# Bos taurus Protein AMBP (AMBP)

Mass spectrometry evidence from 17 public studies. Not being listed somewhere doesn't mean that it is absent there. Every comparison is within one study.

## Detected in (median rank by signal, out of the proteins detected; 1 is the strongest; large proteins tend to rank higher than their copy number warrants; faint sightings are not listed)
- blood serum; no. 20 of 400 (1 study)
- blood plasma; no. 30 of 180 (1 study)
- kidney; no. 390 of 5200 (1 study)
- cumulus cells; no. 310 of 2100 (1 study)
- milk (Bos mutus with Bos taurus); no. 150 of 410 (1 study)
- vitreous humor; no. 260 of 1200 (1 study)
- milk; no. 170 of 410 (1 study)
- corpus luteum; no. 420 of 1700 (1 study)
- liver; no. 290 of 720 (1 study)
- submandibular gland; no. 680 of 3100 (1 study)
- rumen wall; no. 390 of 560 (1 study)
- embryo; no. 1100 of 1700 (1 study)
- rumen epithelium; no. 1600 of 3000 (1 study)
- anterior pituitary; no. 2100 of 3800 (1 study)
- testis; no. 2600 of 4400 (1 study)
- arcuate nucleus; no. 2900 of 4300 (1 study)

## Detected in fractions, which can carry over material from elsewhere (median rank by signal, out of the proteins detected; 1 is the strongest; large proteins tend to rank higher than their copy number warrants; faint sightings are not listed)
- fetal bovine serum, small extracellular vesicles; no. 42 of 800 (1 study)
- blood serum, filter-retained particles; no. 61 of 1100 (1 study)
- uterine fluid, extracellular vesicles; no. 540 of 2100 (1 study)

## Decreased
- small extracellular vesicles isolated by ultracentrifugation from foetal bovine serum; heat inactivation after EV depletion vs heat inactivation before EV depletion: 2.1× (n=3)